Cell-surface glycoproteins of a human EBV-transformed B-lymphoblastoid cell line (1 to 302 of 2724)

Live human B-lymphoblastoid cells, immortalised by Epstein–Barr virus, had their surface glycans oxidised with periodate and tagged with biocytin hydrazide. The tagged proteins were then pulled down on neutravidin beads and digested on the beads for label-free mass spectrometry. These non-malignant B cells serve as a reference for comparing B-cell leukaemia lines while searching for CAR-T targets such as CD72.

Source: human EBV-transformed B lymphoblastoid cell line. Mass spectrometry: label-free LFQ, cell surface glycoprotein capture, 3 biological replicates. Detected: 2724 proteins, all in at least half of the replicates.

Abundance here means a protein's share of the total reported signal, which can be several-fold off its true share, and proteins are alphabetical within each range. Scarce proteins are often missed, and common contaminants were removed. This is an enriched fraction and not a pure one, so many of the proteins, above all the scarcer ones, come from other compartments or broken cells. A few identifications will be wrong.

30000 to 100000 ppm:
• ACTG1 Actin, cytoplasmic 2
• HLA-A HLA class I histocompatibility antigen, A alpha chain

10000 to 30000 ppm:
• ATP1A1 Sodium/potassium-transporting ATPase subunit alpha-1
• CD44 CD44 antigen
• HLA-DRA HLA class II histocompatibility antigen, DR alpha chain
• HLA-DRB1 HLA class II histocompatibility antigen, DRB1 beta chain
• PTPRC Receptor-type tyrosine-protein phosphatase C
• SLC3A2 Amino acid transporter heavy chain SLC3A2
• TFRC Transferrin receptor protein 1
• TUBA1B Tubulin alpha-1B chain
• TUBB4B Tubulin beta-4B chain

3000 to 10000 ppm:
• ABCC1 Multidrug resistance-associated protein 1
• ABCC4 ATP-binding cassette sub-family C member 4
• ANXA6 Annexin A6
• ATP1B1 Sodium/potassium-transporting ATPase subunit beta-1
• ATP1B3 Sodium/potassium-transporting ATPase subunit beta-3
• ATP5F1A ATP synthase F(1) complex subunit alpha, mitochondrial
• ATP5F1B ATP synthase F(1) complex subunit beta, mitochondrial
• B2M Beta-2-microglobulin
• BSG Basigin
• CD48 CD48 antigen
• CD70 CD70 antigen
• EEF1A1/EEF1A1P5 Elongation factor 1-alpha 1
• ENTPD1 Ectonucleoside triphosphate diphosphohydrolase 1
• FCER2 Low affinity immunoglobulin epsilon Fc receptor
• HLA-B HLA class I histocompatibility antigen, B alpha chain
• HLA-DPA1 HLA class II histocompatibility antigen, DP alpha 1 chain
• HLA-DPB1 HLA class II histocompatibility antigen, DP beta 1 chain
• HNRNPU Heterogeneous nuclear ribonucleoprotein U
• HSP90B1 Endoplasmin
• HSPA5 Endoplasmic reticulum chaperone BiP
• HSPA8 Heat shock cognate 71 kDa protein
• ICAM1 Intercellular adhesion molecule 1
• ICAM3 Intercellular adhesion molecule 3
• ITGA4 Integrin alpha-4
• ITGAL Integrin alpha-L
• ITGB2 Integrin beta-2
• LY75 Lymphocyte antigen 75
• MYH9 Myosin-9
• PC Pyruvate carboxylase, mitochondrial
• PCCB Propionyl-CoA carboxylase beta chain, mitochondrial
• PRKDC DNA-dependent protein kinase catalytic subunit
• RAN GTP-binding nuclear protein Ran
• RPL10 Large ribosomal subunit protein uL16
• RPL4 Large ribosomal subunit protein uL4
• RPS11 Small ribosomal subunit protein uS17
• RPS2 Small ribosomal subunit protein uS5
• RPS3 Small ribosomal subunit protein uS3
• RPS9 Small ribosomal subunit protein uS4
• SLC25A5 ADP/ATP translocase 2
• SLC25A6 ADP/ATP translocase 3
• SPN Leukosialin
• TUBB Tubulin beta chain
• VIM Vimentin

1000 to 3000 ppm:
• ADGRE5 Adhesion G protein-coupled receptor E5
• ALCAM CD166 antigen
• ANO6 Anoctamin-6
• ATP5F1C ATP synthase F(1) complex subunit gamma, mitochondrial
• BST2 Bone marrow stromal antigen 2
• CACNA2D1 Voltage-dependent calcium channel subunit alpha-2/delta-1
• CANX Calnexin
• CD19 B-lymphocyte antigen CD19
• CD2 T-cell surface antigen CD2
• CD22 B-cell receptor CD22
• CD37 Leukocyte antigen CD37
• CD38 ADP-ribosyl cyclase/cyclic ADP-ribose hydrolase 1
• CD40 Tumor necrosis factor receptor superfamily member 5
• CD47 Leukocyte surface antigen CD47
• CD58 Lymphocyte function-associated antigen 3
• CD59 CD59 glycoprotein
• CD74 HLA class II histocompatibility antigen gamma chain
• CD82 CD82 antigen
• CR2 Complement receptor type 2
• CYBB NADPH oxidase 2
• DYNC1H1 Cytoplasmic dynein 1 heavy chain 1
• ENO1 Alpha-enolase
• FAS Tumor necrosis factor receptor superfamily member 6
• FBL rRNA 2'-O-methyltransferase fibrillarin
• GANAB Neutral alpha-glucosidase AB
• GAPDH Glyceraldehyde-3-phosphate dehydrogenase
• GLUD1/GLUD2 Glutamate dehydrogenase 1, mitochondrial
• H3C15 Histone H3.2
• H4C1 Histone H4
• HLA-DQB1 HLA class II histocompatibility antigen, DQ beta 1 chain
• HNRNPH1 Heterogeneous nuclear ribonucleoprotein H
• HNRNPM Heterogeneous nuclear ribonucleoprotein M
• HSP90AB1 Heat shock protein HSP 90-beta
• HSPA9 Stress-70 protein, mitochondrial
• HSPD1 60 kDa heat shock protein, mitochondrial
• HYOU1 Hypoxia up-regulated protein 1
• IL18R1 Interleukin-18 receptor 1
• INSR Insulin receptor
• ITGB1 Integrin beta-1
• ITGB7 Integrin beta-7
• LGALS1 Galectin-1
• LGALS9 Galectin-9
• LILRB1 Leukocyte immunoglobulin-like receptor subfamily B member 1
• LRPPRC Leucine-rich PPR motif-containing protein, mitochondrial
• MCM7 DNA replication licensing factor MCM7
• MELTF Melanotransferrin
• MYO1G Unconventional myosin-Ig
• NUCB1 Nucleobindin-1
• PARP1 Poly [ADP-ribose] polymerase 1
• PDIA3 Protein disulfide-isomerase A3
• PHB2 Prohibitin-2
• PKM Pyruvate kinase PKM
• PLXNB2 Plexin-B2
• PRPF8 Pre-mRNA-processing-splicing factor 8
• PTPRA Receptor-type tyrosine-protein phosphatase alpha
• RACK1 Small ribosomal subunit protein RACK1
• ROBO1 Roundabout homolog 1
• RPL11 Large ribosomal subunit protein uL5
• RPL13 Large ribosomal subunit protein eL13
• RPL17 Large ribosomal subunit protein uL22
• RPL18A Large ribosomal subunit protein eL20
• RPL19 Large ribosomal subunit protein eL19
• RPL21 Large ribosomal subunit protein eL21
• RPL23 Large ribosomal subunit protein uL14
• RPL24 Large ribosomal subunit protein eL24
• RPL27A Large ribosomal subunit protein uL15
• RPL28 Large ribosomal subunit protein eL28
• RPL37A Large ribosomal subunit protein eL43
• RPN1 Dolichyl-diphosphooligosaccharide--protein glycosyltransferase subunit 1
• RPS14 Small ribosomal subunit protein uS11
• RPS15A Small ribosomal subunit protein uS8
• RPS16 Small ribosomal subunit protein uS9
• RPS23 Small ribosomal subunit protein uS12
• RPS27 Small ribosomal subunit protein eS27
• RPS3A Small ribosomal subunit protein eS1
• RPS6 Small ribosomal subunit protein eS6
• SEMA4D Semaphorin-4D
• SEMA7A Semaphorin-7A
• SLAMF1 Signaling lymphocytic activation molecule
• SLC12A2 Solute carrier family 12 member 2
• SLC12A6 Solute carrier family 12 member 6
• SLC1A5 Neutral amino acid transporter B(0)
• SLC25A3 Solute carrier family 25 member 3
• SLC29A1 Equilibrative nucleoside transporter 1
• SLC2A1 Solute carrier family 2, facilitated glucose transporter member 1
• SLC2A5 Solute carrier family 2, facilitated glucose transporter member 5
• SLC38A1 Sodium-coupled neutral amino acid symporter 1
• SLC38A5 Sodium-coupled neutral amino acid transporter 5
• SLC43A3 Equilibrative nucleobase transporter 1
• SLC4A7 Sodium bicarbonate cotransporter 3
• SLC5A6 Sodium-dependent multivitamin transporter
• SLC7A1 High affinity cationic amino acid transporter 1
• SLC7A2 Cationic amino acid transporter 2
• SLC7A5 Large neutral amino acids transporter small subunit 1
• TCP1 T-complex protein 1 subunit alpha
• TNFRSF8 Tumor necrosis factor receptor superfamily member 8
• TRPV2 Transient receptor potential cation channel subfamily V member 2
• TUBB2B Tubulin beta-2B chain
• TUBB8 Tubulin beta-8 chain
• TUFM Elongation factor Tu, mitochondrial
• UQCRC2 Cytochrome b-c1 complex subunit 2, mitochondrial

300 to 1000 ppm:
• ADAM10 Disintegrin and metalloproteinase domain-containing protein 10
• ATAD3A ATPase family AAA domain-containing protein 3A
• ATP11C Phospholipid-transporting ATPase IG
• ATP13A3 Polyamine-transporting ATPase 13A3
• ATP2A2 Sarcoplasmic/endoplasmic reticulum calcium ATPase 2
• CAD Multifunctional protein CAD
• CAND1 Cullin-associated NEDD8-dissociated protein 1
• CCR7 C-C chemokine receptor type 7
• CCT3 T-complex protein 1 subunit gamma
• CD200 OX-2 membrane glycoprotein
• CD300A CMRF35-like molecule 8
• CD36 Platelet glycoprotein 4
• CD86 T-lymphocyte activation antigen CD86
• CD99 CD99 antigen
• CHD4 Chromodomain-helicase-DNA-binding protein 4
• CLTC Clathrin heavy chain 1
• CNNM3 Metal transporter CNNM3
• CNNM4 Metal transporter CNNM4
• COPA Coatomer subunit alpha
• COPB1 Coatomer subunit beta
• COPG1 Coatomer subunit gamma-1
• COX5A Cytochrome c oxidase subunit 5A, mitochondrial
• CTBP1 C-terminal-binding protein 1
• DARS1 Aspartate--tRNA ligase, cytoplasmic
• DDX39A ATP-dependent RNA helicase DDX39A
• DDX5 Probable ATP-dependent RNA helicase DDX5
• DHX15 ATP-dependent RNA helicase DHX15
• DHX9 ATP-dependent RNA helicase A
• DKC1 H/ACA ribonucleoprotein complex subunit DKC1
• DNAJB11 DnaJ homolog subfamily B member 11
• DOCK2 Dedicator of cytokinesis protein 2
• DSG2 Desmoglein-2
• EEF2 Elongation factor 2
• EFTUD2 116 kDa U5 small nuclear ribonucleoprotein component
• EHD1 EH domain-containing protein 1
• EIF4A1 Eukaryotic initiation factor 4A-I
• EPRS1 Bifunctional glutamate/proline--tRNA ligase
• EVI2B Protein EVI2B
• F11R Junctional adhesion molecule A
• FASN Fatty acid synthase
• GCN1 Stalled ribosome sensor GCN1
• GFPT1 Glutamine--fructose-6-phosphate aminotransferase [isomerizing] 1
• GGT1/GGT3P/GGT2P Glutathione hydrolase 1 proenzyme
• GLG1 Golgi apparatus protein 1
• GNAI2 Guanine nucleotide-binding protein G(i) subunit alpha-2
• GPR183 G-protein coupled receptor 183
• H2BC14/H2BC15/H2BC9/… Histone H2B type 1-M
• HADHA Trifunctional enzyme subunit alpha, mitochondrial
• HADHB Trifunctional enzyme subunit beta, mitochondrial
• HLA-DQA2 HLA class II histocompatibility antigen, DQ alpha 2 chain
• HNRNPF Heterogeneous nuclear ribonucleoprotein F
• IARS1 Isoleucine--tRNA ligase, cytoplasmic
• ICAM2 Intercellular adhesion molecule 2
• IDH2 Isocitrate dehydrogenase [NADP], mitochondrial
• IGSF3 Immunoglobulin superfamily member 3
• IMMT MICOS complex subunit MIC60
• ITGA1 Integrin alpha-1
• ITGAV Integrin alpha-V
• ITGAX Integrin alpha-X
• JUP Junction plakoglobin
• KCNN4 Intermediate conductance calcium-activated potassium channel protein 4
• LAMP1 Lysosome-associated membrane glycoprotein 1
• LILRB4 Leukocyte immunoglobulin-like receptor subfamily B member 4
• LMAN2 Vesicular integral-membrane protein VIP36
• LNPEP Leucyl-cystinyl aminopeptidase
• LRRC8A Volume-regulated anion channel subunit LRRC8A
• LRRC8C Volume-regulated anion channel subunit LRRC8C
• LRRC8D Volume-regulated anion channel subunit LRRC8D
• MCAM Cell surface glycoprotein MUC18
• MCM4 DNA replication licensing factor MCM4
• MCM6 DNA replication licensing factor MCM6
• MDH2 Malate dehydrogenase, mitochondrial
• MT-CO2 Cytochrome c oxidase subunit 2
• MYBBP1A Myb-binding protein 1A
• NAMPT Nicotinamide phosphoribosyltransferase
• NCSTN Nicastrin
• NDUFS1 NADH-ubiquinone oxidoreductase 75 kDa subunit, mitochondrial
• NOP56 Nucleolar protein 56
• NOP58 Nucleolar protein 58
• NPEPPS Puromycin-sensitive aminopeptidase
• NPM1 Nucleophosmin
• NPTN Neuroplastin
• NRCAM Neuronal cell adhesion molecule
• NUMA1 Nuclear mitotic apparatus protein 1
• NUP210 Nuclear pore membrane glycoprotein 210
• P4HB Protein disulfide-isomerase
• PABPC1/PABPC3 Polyadenylate-binding protein 1
• PFKL ATP-dependent 6-phosphofructokinase, liver type
• PHB1 Prohibitin 1
• PLXNA1 Plexin-A1
• PRDX1 Peroxiredoxin-1
• PTGFRN Prostaglandin F2 receptor negative regulator
• PTPRJ Receptor-type tyrosine-protein phosphatase eta
• PTPRS Receptor-type tyrosine-protein phosphatase S
• RAC2 Ras-related C3 botulinum toxin substrate 2
• RARS1 Arginine--tRNA ligase, cytoplasmic
• RPL10A Large ribosomal subunit protein uL1
• RPL12 Large ribosomal subunit protein uL11
• RPL13A Large ribosomal subunit protein uL13
• RPL14 Large ribosomal subunit protein eL14
• RPL18 Large ribosomal subunit protein eL18
• RPL26 Large ribosomal subunit protein uL24
• RPL3 Large ribosomal subunit protein uL3
• RPL32 Large ribosomal subunit protein eL32
• RPL38 Large ribosomal subunit protein eL38
• RPL5 Large ribosomal subunit protein uL18
• RPL7 Large ribosomal subunit protein uL30
• RPL7A Large ribosomal subunit protein eL8
• RPL9 Large ribosomal subunit protein uL6
• RPLP0/RPLP0P6 Large ribosomal subunit protein uL10
• RPLP2 Large ribosomal subunit protein P2
• RPN2 Dolichyl-diphosphooligosaccharide--protein glycosyltransferase subunit 2
• RPS12 Small ribosomal subunit protein eS12
• RPS18 Small ribosomal subunit protein uS13
• RPS20 Small ribosomal subunit protein uS10
• RPS26/RPS26P11 Small ribosomal subunit protein eS26
• RPS27A/UBB/UBC Ubiquitin-ribosomal protein eS31 fusion protein
• RPS8 Small ribosomal subunit protein eS8
• SCARB1 Scavenger receptor class B member 1
• SF3B1 Splicing factor 3B subunit 1
• SHMT2 Serine hydroxymethyltransferase, mitochondrial
• SIRPA Tyrosine-protein phosphatase non-receptor type substrate 1
• SLAMF6 SLAM family member 6
• SLAMF7 SLAM family member 7
• SLC1A4 Neutral amino acid transporter A
• SLC20A1 Sodium-dependent phosphate transporter 1
• SLC23A2 Solute carrier family 23 member 2
• SLC25A11 Mitochondrial 2-oxoglutarate/malate carrier protein
• SLC30A1 Proton-coupled zinc antiporter SLC30A1
• SLC31A1 High affinity copper uptake protein 1
• SLC38A2 Sodium-coupled neutral amino acid symporter 2
• SLC39A14 Metal cation symporter ZIP14
• SLC44A2 Choline transporter-like protein 2
• SLC4A2 Anion exchange protein 2
• SLC7A6 Y+L amino acid transporter 2
• SMARCA5 SWI/SNF-related matrix-associated actin-dependent regulator of chromatin subfamily A member 5
• SNRNP200 U5 small nuclear ribonucleoprotein 200 kDa helicase
• STAT1 Signal transducer and activator of transcription 1-alpha/beta
• STT3A Dolichyl-diphosphooligosaccharide--protein glycosyltransferase subunit STT3A
• TMEM30A Cell cycle control protein 50A
• TOP2B DNA topoisomerase 2-beta
• TRAF1 TNF receptor-associated factor 1
• TRAP1 Heat shock protein 75 kDa, mitochondrial
• TRIM28 Transcription intermediary factor 1-beta
• USP34 Ubiquitin carboxyl-terminal hydrolase 34
• VDAC2 Non-selective voltage-gated ion channel VDAC2
• XPO1 Exportin-1

The top of the list is dominated by antigen-presentation and activation molecules typical of EBV-transformed B cells: HLA class I and II chains, transferrin receptor, CD45 (PTPRC), CD44, CD23 (FCER2), CD70, CD48 and ICAM1. Abundant cytoplasmic proteins such as actin, tubulin and ribosomal proteins are also recovered, which is usual carry-over in surface-capture pull-downs.